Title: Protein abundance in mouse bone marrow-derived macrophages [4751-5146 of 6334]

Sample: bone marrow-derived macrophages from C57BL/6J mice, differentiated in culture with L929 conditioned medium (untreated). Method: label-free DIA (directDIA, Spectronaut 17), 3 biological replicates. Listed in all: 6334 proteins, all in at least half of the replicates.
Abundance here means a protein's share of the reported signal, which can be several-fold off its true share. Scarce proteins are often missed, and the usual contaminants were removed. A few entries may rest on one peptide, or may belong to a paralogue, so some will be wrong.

4751. Q9CWU4, UPF0690 protein C1orf52 homolog	15 ppm
4752. Xpo6, Exportin-6	15 ppm
4753. Plscr1, Phospholipid scramblase 1	15 ppm
4754. Ppp2r1b, Serine/threonine-protein phosphatase 2A 65 kDa regulatory subunit A beta isoform	15 ppm
4755. Dnajc17, DnaJ homolog subfamily C member 17	15 ppm
4756. Map2k7, Dual specificity mitogen-activated protein kinase kinase 7	15 ppm
4757. Cant1, Soluble calcium-activated nucleotidase 1	15 ppm
4758. Irx1, Iroquois-class homeodomain protein IRX-1	15 ppm
4759. Slc7a5, Large neutral amino acids transporter small subunit 1	15 ppm
4760. Tmf1, TATA element modulatory factor	14 ppm
4761. Dusp12, Dual specificity protein phosphatase 12	14 ppm
4762. Ubqln4, Ubiquilin-4	14 ppm
4763. Nop53, Ribosome biogenesis protein NOP53	14 ppm
4764. Grap2, GRB2-related adaptor protein 2	14 ppm
4765. Ddx50, ATP-dependent RNA helicase DDX50	14 ppm
4766. Tpst2, Protein-tyrosine sulfotransferase 2	14 ppm
4767. Ublcp1, Ubiquitin-like domain-containing CTD phosphatase 1	14 ppm
4768. Cutc, Copper homeostasis protein cutC homolog	14 ppm
4769. Tnrc6c, Trinucleotide repeat-containing gene 6C protein	14 ppm
4770. B3gat3, Galactosylgalactosylxylosylprotein 3-beta-glucuronosyltransferase 3	14 ppm
4771. Dusp22, Dual specificity protein phosphatase 22	14 ppm
4772. Cdk12, Cyclin-dependent kinase 12	14 ppm
4773. Custos, Protein CUSTOS	14 ppm
4774. Lonp2, Lon protease homolog 2, peroxisomal	14 ppm
4775. Frmd4b, FERM domain-containing protein 4B	14 ppm
4776. Ttyh2, Protein tweety homolog 2	14 ppm
4777. Atg9a, Autophagy-related protein 9A	14 ppm
4778. Lhpp, Phospholysine phosphohistidine inorganic pyrophosphate phosphatase	14 ppm
4779. Als2, Alsin	14 ppm
4780. Mzt2, Mitotic-spindle organizing protein 2	14 ppm
4781. Ankmy2, Ankyrin repeat and MYND domain-containing protein 2	14 ppm
4782. Tmem222, Transmembrane protein 222	14 ppm
4783. Cmc2, COX assembly mitochondrial protein 2 homolog	14 ppm
4784. Ece1, Endothelin-converting enzyme 1	14 ppm
4785. Tab2, TGF-beta-activated kinase 1 and MAP3K7-binding protein 2	14 ppm
4786. Mrps11, Small ribosomal subunit protein uS11m	14 ppm
4787. Igf1, Insulin-like growth factor 1	14 ppm
4788. Abcc4, ATP-binding cassette sub-family C member 4	14 ppm
4789. Mrpl53, Large ribosomal subunit protein mL53	14 ppm
4790. Ctso, Cathepsin O	14 ppm
4791. Tgs1, Trimethylguanosine synthase	14 ppm
4792. Stn1, CST complex subunit STN1	14 ppm
4793. Mcub, Calcium uniporter regulatory subunit MCUb, mitochondrial	14 ppm
4794. Cuta, Protein CutA	14 ppm
4795. Ubxn7, UBX domain-containing protein 7	14 ppm
4796. Nxt1, NTF2-related export protein 1	14 ppm
4797. Lacc1, Purine nucleoside phosphorylase LACC1	14 ppm
4798. Rusf1, RUS family member 1	14 ppm
4799. Toe1, Target of EGR1 protein 1	14 ppm
4800. Serinc1, Serine incorporator 1	14 ppm
4801. Ireb2, Iron-responsive element-binding protein 2	14 ppm
4802. Uri1, Unconventional prefoldin RPB5 interactor	14 ppm
4803. Alg10b, Dol-P-Glc:Glc(2)Man(9)GlcNAc(2)-PP-Dol alpha-1,2-glucosyltransferase	14 ppm
4804. Brd9, Bromodomain-containing protein 9	14 ppm
4805. Nav1, Neuron navigator 1	14 ppm
4806. Slc38a9, Neutral amino acid transporter 9	14 ppm
4807. Hdhd5, Haloacid dehalogenase-like hydrolase domain-containing 5	14 ppm
4808. Epsti1, Epithelial-stromal interaction protein 1	14 ppm
4809. Mea1, Male-enhanced antigen 1	14 ppm
4810. Mrps24, Small ribosomal subunit protein uS3m	14 ppm
4811. Samsn1, SAM domain-containing protein SAMSN-1	14 ppm
4812. Galnt4, Polypeptide N-acetylgalactosaminyltransferase 4	14 ppm
4813. Wdr75, WD repeat-containing protein 75	14 ppm
4814. Ythdc1, YTH domain-containing protein 1	14 ppm
4815. Hgfac, Hepatocyte growth factor activator serine protease	14 ppm
4816. Snip1, Smad nuclear-interacting protein 1	14 ppm
4817. Meak7, MTOR-associated protein MEAK7	14 ppm
4818. Gpalpp1, GPALPP motifs-containing protein 1	14 ppm
4819. Raet1d, Retinoic acid early-inducible protein 1-delta	14 ppm
4820. Epg5, Ectopic P granules protein 5 homolog	14 ppm
4821. Nsl1, Kinetochore-associated protein NSL1 homolog	14 ppm
4822. Nop10, H/ACA ribonucleoprotein complex subunit 3	14 ppm
4823. Ppan, Suppressor of SWI4 1 homolog	14 ppm
4824. Nubpl, Iron-sulfur cluster transfer protein NUBPL	14 ppm
4825. Phkg2, Phosphorylase b kinase gamma catalytic chain, liver/testis isoform	14 ppm
4826. Zfyve26, Zinc finger FYVE domain-containing protein 26	14 ppm
4827. Slc29a3, Equilibrative nucleoside transporter 3	14 ppm
4828. Ube2f, NEDD8-conjugating enzyme UBE2F	14 ppm
4829. Pex16, Peroxisomal membrane protein PEX16	14 ppm
4830. C9orf72, Guanine nucleotide exchange factor C9orf72 homolog	14 ppm
4831. Tbc1d10a, TBC1 domain family member 10A	14 ppm
4832. Frmd4a, FERM domain-containing protein 4A	14 ppm
4833. Cebpb, CCAAT/enhancer-binding protein beta	14 ppm
4834. Tmed1, Transmembrane emp24 domain-containing protein 1	14 ppm
4835. Thg1l, Probable tRNA(His) guanylyltransferase	14 ppm
4836. Naaa, N-acylethanolamine-hydrolyzing acid amidase	14 ppm
4837. Ddx24, ATP-dependent RNA helicase DDX24	14 ppm
4838. Atp6v0d2, V-type proton ATPase subunit d 2	14 ppm
4839. Hmgn3, High mobility group nucleosome-binding domain-containing protein 3	14 ppm
4840. Setd1a, Histone-lysine N-methyltransferase SETD1A	14 ppm
4841. Atg2a, Autophagy-related protein 2 homolog A	14 ppm
4842. Stat5a, Signal transducer and activator of transcription 5A	14 ppm
4843. Osbpl10, Oxysterol-binding protein-related protein 10	14 ppm
4844. Cyth2, Cytohesin-2	14 ppm
4845. Rfx1, MHC class II regulatory factor RFX1	14 ppm
4846. Galnt6, Polypeptide N-acetylgalactosaminyltransferase 6	14 ppm
4847. Steep1, STING ER exit protein	14 ppm
4848. Cox15, Heme A synthase COX15	14 ppm
4849. Smc5, Structural maintenance of chromosomes protein 5	14 ppm
4850. Tcf20, Transcription factor 20	14 ppm
4851. Naa16, N-alpha-acetyltransferase 16, NatA auxiliary subunit	14 ppm
4852. Rbsn, Rabenosyn-5	14 ppm
4853. Mlf2, Myeloid leukemia factor 2	14 ppm
4854. Zng1, Zinc-regulated GTPase metalloprotein activator 1	14 ppm
4855. Cmip, C-Maf-inducing protein	14 ppm
4856. Maf, Transcription factor Maf	14 ppm
4857. Mmtag2, Multiple myeloma tumor-associated protein 2 homolog	14 ppm
4858. Med25, Mediator of RNA polymerase II transcription subunit 25	14 ppm
4859. Tle3, Transducin-like enhancer protein 3	14 ppm
4860. Klf13, Krueppel-like factor 13	14 ppm
4861. Atp11a, Phospholipid-transporting ATPase IH	14 ppm
4862. B3gnt3, N-acetyllactosaminide beta-1,3-N-acetylglucosaminyltransferase 3	14 ppm
4863. Icmt, Protein-S-isoprenylcysteine O-methyltransferase	14 ppm
4864. Rbm19, Probable RNA-binding protein 19	14 ppm
4865. Rasa2, Ras GTPase-activating protein 2	14 ppm
4866. Firrm, FIGNL1-interacting regulator of recombination and mitosis	14 ppm
4867. Dbr1, Lariat debranching enzyme	14 ppm
4868. Mettl16, RNA N(6)-adenosine-methyltransferase METTL16	14 ppm
4869. Ttpal, Alpha-tocopherol transfer protein-like	14 ppm
4870. Ly6a, Lymphocyte antigen 6A-2/6E-1	14 ppm
4871. Snx7, Sorting nexin-7	14 ppm
4872. Tpmt, Thiopurine S-methyltransferase	14 ppm
4873. Utp3, Something about silencing protein 10	13 ppm
4874. Wdr74, WD repeat-containing protein 74	13 ppm
4875. Dnajb14, DnaJ homolog subfamily B member 14	13 ppm
4876. Zdhhc21, Palmitoyltransferase ZDHHC21	13 ppm
4877. Leo1, RNA polymerase-associated protein LEO1	13 ppm
4878. Meaf6, Chromatin modification-related protein MEAF6	13 ppm
4879. Lyar, Cell growth-regulating nucleolar protein	13 ppm
4880. Pex11b, Peroxisomal membrane protein 11B	13 ppm
4881. Rimoc1, RAB7A-interacting MON1-CCZ1 complex subunit 1	13 ppm
4882. Fyttd1, UAP56-interacting factor	13 ppm
4883. Pdrg1, p53 and DNA damage-regulated protein 1	13 ppm
4884. Knstrn, Small kinetochore-associated protein	13 ppm
4885. Cirbp, Cold-inducible RNA-binding protein	13 ppm
4886. Ube3c, Ubiquitin-protein ligase E3C	13 ppm
4887. Polr3c, DNA-directed RNA polymerase III subunit RPC3	13 ppm
4888. Arl6ip4, ADP-ribosylation factor-like protein 6-interacting protein 4	13 ppm
4889. LRWD1, Leucine-rich repeat and WD repeat-containing protein 1	13 ppm
4890. Mtnd5, NADH-ubiquinone oxidoreductase chain 5	13 ppm
4891. Ttyh3, Protein tweety homolog 3	13 ppm
4892. Pcif1, mRNA (2'-O-methyladenosine-N(6)-)-methyltransferase	13 ppm
4893. Il6st, Interleukin-6 receptor subunit beta	13 ppm
4894. Riox1, Ribosomal oxygenase 1	13 ppm
4895. Mrpl27, Large ribosomal subunit protein bL27m	13 ppm
4896. Nipbl, Nipped-B-like protein	13 ppm
4897. Tmem147, BOS complex subunit TMEM147	13 ppm
4898. Crbn, Protein cereblon	13 ppm
4899. Riok1, Serine/threonine-protein kinase RIO1	13 ppm
4900. Slc25a30, Kidney mitochondrial carrier protein 1	13 ppm
4901. Herc6, E3 ISG15--protein ligase Herc6	13 ppm
4902. Pdzd11, PDZ domain-containing protein 11	13 ppm
4903. Ttk, Dual specificity protein kinase TTK	13 ppm
4904. Alg1, Chitobiosyldiphosphodolichol beta-mannosyltransferase	13 ppm
4905. Phf23, PHD finger protein 23	13 ppm
4906. Fxyd5, FXYD domain-containing ion transport regulator 5	13 ppm
4907. Lin54, Protein lin-54 homolog	13 ppm
4908. Stk17b, Serine/threonine-protein kinase 17B	13 ppm
4909. Acad11, Acyl-CoA dehydrogenase family member 11	13 ppm
4910. Sephs2, Selenide, water dikinase 2	13 ppm
4911. Ctcf, Transcriptional repressor CTCF	13 ppm
4912. Cdk13, Cyclin-dependent kinase 13	13 ppm
4913. Dcaf5, DDB1- and CUL4-associated factor 5	13 ppm
4914. Tbc1d2, TBC1 domain family member 2A	13 ppm
4915. Dhrs13, Dehydrogenase/reductase SDR family member 13	13 ppm
4916. Spp2, Secreted phosphoprotein 24	13 ppm
4917. Sbf1, Myotubularin-related protein 5	13 ppm
4918. Cd82, CD82 antigen	13 ppm
4919. Trim35, E3 ubiquitin-protein ligase TRIM35	13 ppm
4920. Rtf2, Replication termination factor 2	13 ppm
4921. Arhgap11a, Rho GTPase-activating protein 11A	13 ppm
4922. Sdc4, Syndecan-4	13 ppm
4923. Dynlt3, Dynein light chain Tctex-type 3	13 ppm
4924. Cxxc1, CXXC-type zinc finger protein 1	13 ppm
4925. Tfeb, Transcription factor EB	13 ppm
4926. Thada, tRNA (32-2'-O)-methyltransferase regulator THADA	13 ppm
4927. Mcm3ap, Germinal-center associated nuclear protein	13 ppm
4928. Osbpl2, Oxysterol-binding protein-related protein 2	13 ppm
4929. Phkb, Phosphorylase b kinase regulatory subunit beta	13 ppm
4930. Pnpla7, Patatin-like phospholipase domain-containing protein 7	13 ppm
4931. Sra1, Steroid receptor RNA activator 1	13 ppm
4932. Mkrn2, E3 ubiquitin-protein ligase makorin-2	13 ppm
4933. Gnptg, N-acetylglucosamine-1-phosphotransferase subunit gamma	13 ppm
4934. Dnajc5, DnaJ homolog subfamily C member 5	13 ppm
4935. Aftph, Aftiphilin	13 ppm
4936. Timeless, Protein timeless homolog	13 ppm
4937. Sdf2, Stromal cell-derived factor 2	13 ppm
4938. Dido1, Death-inducer obliterator 1	13 ppm
4939. Setd7, Histone-lysine N-methyltransferase SETD7	13 ppm
4940. Fgfr1op2, FGFR1 oncogene partner 2 homolog	13 ppm
4941. Cdk15, Cyclin-dependent kinase 15	13 ppm
4942. Adat3, Probable inactive tRNA-specific adenosine deaminase-like protein 3	13 ppm
4943. Map3k7, Mitogen-activated protein kinase kinase kinase 7	13 ppm
4944. Chtf18, Chromosome transmission fidelity protein 18 homolog	13 ppm
4945. Mau2, MAU2 chromatid cohesion factor homolog	13 ppm
4946. Minpp1, Multiple inositol polyphosphate phosphatase 1	13 ppm
4947. Rexo4, RNA exonuclease 4	13 ppm
4948. Wipi1, WD repeat domain phosphoinositide-interacting protein 1	13 ppm
4949. Fbxo4, F-box only protein 4	13 ppm
4950. Epn3, Epsin-3	13 ppm
4951. Cryzl2, Quinone oxidoreductase-like protein 2	13 ppm
4952. Mepce, 7SK snRNA methylphosphate capping enzyme	13 ppm
4953. Tmem144, Transmembrane protein 144	13 ppm
4954. Nbn, Nibrin	13 ppm
4955. Gnptab, N-acetylglucosamine-1-phosphotransferase subunits alpha/beta	13 ppm
4956. Tut1, Speckle targeted PIP5K1A-regulated poly(A) polymerase	13 ppm
4957. Ska3, SKA complex subunit 3	13 ppm
4958. Armh3, Armadillo-like helical domain-containing protein 3	13 ppm
4959. Tomm40l, Mitochondrial import receptor subunit TOM40B	13 ppm
4960. Pdcd2l, Programmed cell death protein 2-like	13 ppm
4961. Mcur1, Mitochondrial calcium uniporter regulator 1	13 ppm
4962. Fnip2, Folliculin-interacting protein 2	13 ppm
4963. Mrpl48, Large ribosomal subunit protein mL48	13 ppm
4964. Nr2c2ap, Nuclear receptor 2C2-associated protein	13 ppm
4965. Acy1, Aminoacylase-1	13 ppm
4966. Tstd3, Thiosulfate sulfurtransferase/rhodanese-like domain-containing protein 3	13 ppm
4967. Coq9, Ubiquinone biosynthesis protein COQ9, mitochondrial	13 ppm
4968. Sap30, Histone deacetylase complex subunit SAP30	13 ppm
4969. Maip1, m-AAA protease-interacting protein 1, mitochondrial	12 ppm
4970. Ccne1, G1/S-specific cyclin-E1	12 ppm
4971. Tbc1d24, TBC1 domain family member 24	12 ppm
4972. Fibp, Acidic fibroblast growth factor intracellular-binding protein	12 ppm
4973. Daam1, Disheveled-associated activator of morphogenesis 1	12 ppm
4974. Ppfia2, Liprin-alpha-2	12 ppm
4975. Hvcn1, Voltage-gated hydrogen channel 1	12 ppm
4976. Kcmf1, E3 ubiquitin-protein ligase KCMF1	12 ppm
4977. Cpsf4, Cleavage and polyadenylation specificity factor subunit 4	12 ppm
4978. Extl2, Exostosin-like 2	12 ppm
4979. Tmem209, Transmembrane protein 209	12 ppm
4980. Grsf1, G-rich sequence factor 1	12 ppm
4981. Ecd, Protein ecdysoneless homolog	12 ppm
4982. Khdc4, KH homology domain-containing protein 4	12 ppm
4983. Itpk1, Inositol-tetrakisphosphate 1-kinase	12 ppm
4984. Pagr1a, PAXIP1-associated glutamate-rich protein 1A	12 ppm
4985. Rdh10, Retinol dehydrogenase 10	12 ppm
4986. Cd40, Tumor necrosis factor receptor superfamily member 5	12 ppm
4987. Tdp2, Tyrosyl-DNA phosphodiesterase 2	12 ppm
4988. Ttc9c, Tetratricopeptide repeat protein 9C	12 ppm
4989. Map3k4, Mitogen-activated protein kinase kinase kinase 4	12 ppm
4990. Stx17, Syntaxin-17	12 ppm
4991. Mrps18b, Small ribosomal subunit protein mS40	12 ppm
4992. Itfg1, T-cell immunomodulatory protein	12 ppm
4993. Noc2l, Nucleolar complex protein 2 homolog	12 ppm
4994. Yeats4, YEATS domain-containing protein 4	12 ppm
4995. Pptc7, Protein phosphatase PTC7 homolog	12 ppm
4996. Rbm38, RNA-binding protein 38	12 ppm
4997. Pnpla2, Patatin-like phospholipase domain-containing protein 2	12 ppm
4998. Btd, Biotinidase	12 ppm
4999. Pimreg, Protein PIMREG	12 ppm
5000. Irf2, Interferon regulatory factor 2	12 ppm
5001. Ikbke, Inhibitor of nuclear factor kappa-B kinase subunit epsilon	12 ppm
5002. Lmbrd2, G-protein coupled receptor-associated protein LMBRD2	12 ppm
5003. Ankzf1, tRNA endonuclease ANKZF1	12 ppm
5004. Aars2, Alanine--tRNA ligase, mitochondrial	12 ppm
5005. Rpp38, Ribonuclease P protein subunit p38	12 ppm
5006. Eif4enif1, Eukaryotic translation initiation factor 4E transporter	12 ppm
5007. Bub1, Mitotic checkpoint serine/threonine-protein kinase BUB1	12 ppm
5008. Mthfs, 5-formyltetrahydrofolate cyclo-ligase	12 ppm
5009. Vrk3, Serine/threonine-protein kinase VRK3	12 ppm
5010. Lig3, DNA ligase 3	12 ppm
5011. Coq8b, Atypical kinase COQ8B, mitochondrial	12 ppm
5012. Elp4, Elongator complex protein 4	12 ppm
5013. Rin3, Ras and Rab interactor 3	12 ppm
5014. Dsp, Desmoplakin	12 ppm
5015. Dicer1, Endoribonuclease Dicer	12 ppm
5016. Entpd5, Ectonucleoside triphosphate diphosphohydrolase 5	12 ppm
5017. Relch, RAB11-binding protein RELCH	12 ppm
5018. Uxs1, UDP-glucuronic acid decarboxylase 1	12 ppm
5019. Mrpl54, Large ribosomal subunit protein mL54	12 ppm
5020. Wdr70, WD repeat-containing protein 70	12 ppm
5021. Atf7, Cyclic AMP-dependent transcription factor ATF-7	12 ppm
5022. Nop14, Nucleolar protein 14	12 ppm
5023. Pan3, PAN2-PAN3 deadenylation complex subunit Pan3	12 ppm
5024. Ap5z1, AP-5 complex subunit zeta-1	12 ppm
5025. Trim26, Tripartite motif-containing protein 26	12 ppm
5026. Borcs5, BLOC-1-related complex subunit 5	12 ppm
5027. Lsm5, U6 snRNA-associated Sm-like protein LSm5	12 ppm
5028. Tprn, Taperin	12 ppm
5029. Nlrp10, NACHT, LRR and PYD domains-containing protein 10	12 ppm
5030. Leprot, Leptin receptor gene-related protein	12 ppm
5031. Prpf18, Pre-mRNA-splicing factor 18	12 ppm
5032. Slc30a5, Proton-coupled zinc antiporter SLC30A5	12 ppm
5033. Lrrc8a, Volume-regulated anion channel subunit LRRC8A	12 ppm
5034. Sfswap, Splicing factor, suppressor of white-apricot homolog	12 ppm
5035. Fdx2, Ferredoxin-2, mitochondrial	12 ppm
5036. Slc39a10, Zinc transporter ZIP10	12 ppm
5037. Baz1a, Bromodomain adjacent to zinc finger domain protein 1A	12 ppm
5038. Tmbim1, Protein lifeguard 3	12 ppm
5039. Pold4, DNA polymerase delta subunit 4	12 ppm
5040. Rpp14, Ribonuclease P protein subunit p14	12 ppm
5041. Heatr6, HEAT repeat-containing protein 6	12 ppm
5042. Sharpin, Sharpin	12 ppm
5043. Fam20c, Extracellular serine/threonine protein kinase FAM20C	12 ppm
5044. Ugt1a6, UDP-glucuronosyltransferase 1A6	12 ppm
5045. Leng8, Leukocyte receptor cluster member 8 homolog	12 ppm
5046. Stk38l, Serine/threonine-protein kinase 38-like	12 ppm
5047. Nopchap1, NOP protein chaperone 1	12 ppm
5048. Hgh1, Protein HGH1 homolog	12 ppm
5049. Ubr3, E3 ubiquitin-protein ligase UBR3	12 ppm
5050. Lrp12, Low-density lipoprotein receptor-related protein 12	12 ppm
5051. Apbb2, Amyloid beta precursor protein binding family B member 2	12 ppm
5052. As3mt, Arsenite methyltransferase	12 ppm
5053. Bcl2l11, Bcl-2-like protein 11	12 ppm
5054. Gxylt1, Glucoside xylosyltransferase 1	12 ppm
5055. Fyco1, FYVE and coiled-coil domain-containing protein 1	12 ppm
5056. Pfkfb2, 6-phosphofructo-2-kinase/fructose-2,6-bisphosphatase 2	11 ppm
5057. Katnb1, Katanin p80 WD40 repeat-containing subunit B1	11 ppm
5058. Cfap418, Cilia- and flagella-associated protein 418	11 ppm
5059. Spsb2, SPRY domain-containing SOCS box protein 2	11 ppm
5060. Daxx, Death domain-associated protein 6	11 ppm
5061. Tmem59, Transmembrane protein 59	11 ppm
5062. Gcfc2, Intron Large complex component GCFC2	11 ppm
5063. Stim2, Stromal interaction molecule 2	11 ppm
5064. Oard1, ADP-ribose glycohydrolase OARD1	11 ppm
5065. Chn2, Beta-chimaerin	11 ppm
5066. Gpn1, GPN-loop GTPase 1	11 ppm
5067. Smarca2, SWI/SNF-related matrix-associated actin-dependent regulator of chromatin subfamily A member 2	11 ppm
5068. Fam107b, Protein FAM107B	11 ppm
5069. Pias1, E3 SUMO-protein ligase PIAS1	11 ppm
5070. Dtd1, D-aminoacyl-tRNA deacylase 1	11 ppm
5071. Kdelr2, ER lumen protein-retaining receptor 2	11 ppm
5072. Slc11a2, Natural resistance-associated macrophage protein 2	11 ppm
5073. Sike1, Suppressor of IKBKE 1	11 ppm
5074. Ncor1, Nuclear receptor corepressor 1	11 ppm
5075. Tarbp2, RISC-loading complex subunit TARBP2	11 ppm
5076. Sars2, Serine--tRNA ligase, mitochondrial	11 ppm
5077. Astn2, Astrotactin-2	11 ppm
5078. Smg8, Nonsense-mediated mRNA decay factor SMG8	11 ppm
5079. Nfic, Nuclear factor 1 C-type	11 ppm
5080. Mettl26, Methyltransferase-like 26	11 ppm
5081. Fdft1, Squalene synthase	11 ppm
5082. Q3U6N9, UPF0488 protein C8orf33 homolog	11 ppm
5083. Glce, D-glucuronyl C5-epimerase	11 ppm
5084. Gpn3, GPN-loop GTPase 3	11 ppm
5085. Ncor2, Nuclear receptor corepressor 2	11 ppm
5086. Qrsl1, Glutamyl-tRNA(Gln) amidotransferase subunit A, mitochondrial	11 ppm
5087. Ostm1, Osteopetrosis-associated transmembrane protein 1	11 ppm
5088. Utp11, Probable U3 small nucleolar RNA-associated protein 11	11 ppm
5089. Wdr45b, WD repeat domain phosphoinositide-interacting protein 3	11 ppm
5090. Taf6, Transcription initiation factor TFIID subunit 6	11 ppm
5091. Dusp6, Dual specificity protein phosphatase 6	11 ppm
5092. Wiz, Protein Wiz	11 ppm
5093. Fam32a, Protein FAM32A	11 ppm
5094. Cox7a2l, Cytochrome c oxidase subunit 7A2-like, mitochondrial	11 ppm
5095. Usp3, Ubiquitin carboxyl-terminal hydrolase 3	11 ppm
5096. Acsf3, Malonate--CoA ligase ACSF3, mitochondrial	11 ppm
5097. Ggps1, Geranylgeranyl pyrophosphate synthase	11 ppm
5098. Zdhhc5, Palmitoyltransferase ZDHHC5	11 ppm
5099. Tmem50b, Transmembrane protein 50B	11 ppm
5100. Tmem245, Transmembrane protein 245	11 ppm
5101. Mgat5, Alpha-1,6-mannosylglycoprotein 6-beta-N-acetylglucosaminyltransferase A	11 ppm
5102. Cks2, Cyclin-dependent kinases regulatory subunit 2	11 ppm
5103. Cnep1r1, Nuclear envelope phosphatase-regulatory subunit 1	11 ppm
5104. Iba57, Iron-sulfur cluster assembly factor IBA57, mitochondrial	11 ppm
5105. Fcf1, rRNA-processing protein FCF1 homolog	11 ppm
5106. Slc35b4, Nucleotide sugar transporter SLC35B4	11 ppm
5107. Yipf6, Protein YIPF6	11 ppm
5108. Elp6, Elongator complex protein 6	11 ppm
5109. Rps19bp1, Active regulator of SIRT1	11 ppm
5110. Atrn, Attractin	11 ppm
5111. Slc8a1, Sodium/calcium exchanger 1	11 ppm
5112. Evi2a, Protein EVI2A	11 ppm
5113. Rnf181, E3 ubiquitin-protein ligase RNF181	11 ppm
5114. Mrpl42, Large ribosomal subunit protein mL42	11 ppm
5115. Slc36a1, Proton-coupled amino acid transporter 1	11 ppm
5116. Ccl6, C-C motif chemokine 6	11 ppm
5117. Unk, RING finger protein unkempt homolog	11 ppm
5118. Slc35b3, Adenosine 3'-phospho 5'-phosphosulfate transporter 2	11 ppm
5119. Nudt7, Peroxisomal coenzyme A diphosphatase NUDT7	11 ppm
5120. Chd2, Chromodomain-helicase-DNA-binding protein 2	11 ppm
5121. Col18a1, Collagen alpha-1(XVIII) chain	11 ppm
5122. Ehmt1, Histone-lysine N-methyltransferase EHMT1	11 ppm
5123. Slamf7, SLAM family member 7	11 ppm
5124. Tdrkh, Tudor and KH domain-containing protein	11 ppm
5125. Pld1, Phospholipase D1	11 ppm
5126. Ndufa3, NADH dehydrogenase [ubiquinone] 1 alpha subcomplex subunit 3	11 ppm
5127. Rufy2, RUN and FYVE domain-containing protein 2	11 ppm
5128. Laptm4a, Lysosomal-associated transmembrane protein 4A	11 ppm
5129. Mgmt, Methylated-DNA--protein-cysteine methyltransferase	11 ppm
5130. Isg20l2, Interferon-stimulated 20 kDa exonuclease-like 2	11 ppm
5131. Pdzd8, PDZ domain-containing protein 8	11 ppm
5132. Med30, Mediator of RNA polymerase II transcription subunit 30	11 ppm
5133. Htt, Huntingtin	11 ppm
5134. Virma, Protein virilizer homolog	11 ppm
5135. Pdp1, [Pyruvate dehydrogenase [acetyl-transferring]]-phosphatase 1, mitochondrial	11 ppm
5136. Tango2, Transport and Golgi organization 2 homolog	10 ppm
5137. Zmynd11, Zinc finger MYND domain-containing protein 11	10 ppm
5138. Hacd4, Very-long-chain (3R)-3-hydroxyacyl-CoA dehydratase 4	10 ppm
5139. Ercc1, DNA excision repair protein ERCC-1	10 ppm
5140. Mtrr, Methionine synthase reductase	10 ppm
5141. Mphosph6, M-phase phosphoprotein 6	10 ppm
5142. Dcun1d2, DCN1-like protein 2	10 ppm
5143. Rnf128, E3 ubiquitin-protein ligase RNF128	10 ppm
5144. Mt-Cyb, Cytochrome b	10 ppm
5145. Ccnb2, G2/mitotic-specific cyclin-B2	10 ppm
5146. Slc25a51, Mitochondrial nicotinamide adenine dinucleotide transporter SLC25A51	10 ppm